**Slc66a3 – Solute carrier family 66 member 3 in Rattus norvegicus**

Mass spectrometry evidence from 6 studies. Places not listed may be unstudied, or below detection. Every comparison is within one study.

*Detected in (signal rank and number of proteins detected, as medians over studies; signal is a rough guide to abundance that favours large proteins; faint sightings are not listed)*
bone marrow mesenchymal stromal cells  no. 1900 of 7300 (1 study)
biotube graft  no. 1100 of 1600 (1 study)
INS-1E cells  no. 4100 of 10000 (1 study)
cultured neuronal cells  no. 3500 of 6300 (1 study)

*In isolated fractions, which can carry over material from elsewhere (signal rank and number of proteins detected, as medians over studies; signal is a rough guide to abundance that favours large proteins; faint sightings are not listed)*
INS-1E cells, membranes  no. 2100 of 9300 (1 study)

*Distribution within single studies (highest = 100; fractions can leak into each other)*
fractions of INS-1E cells: membranes 100, whole 36, nucleus 20

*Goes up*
angiotumoroid (tumor cells plus microvascular fragments) vs microvascular fragment spheroid, in angiotumoroids of primary rat breast tumor cells co-cultured with adipose-derived microvascular fragments in low-attachment culture vs spheroids of rat adipose-derived microvascular fragments grown in low-attachment culture: 1.8× (n=4)
NHE6 knockout vs wild type, in hippocampus of 8.5-month-old male rats: 1.5× (n=7)

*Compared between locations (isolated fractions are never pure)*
membrane fraction vs total lysate, in Rattus norvegicus INS-1E cells: 2.2× higher (n=3)
nucleus vs total lysate, in Rattus norvegicus INS-1E cells: 1.9× lower (n=3)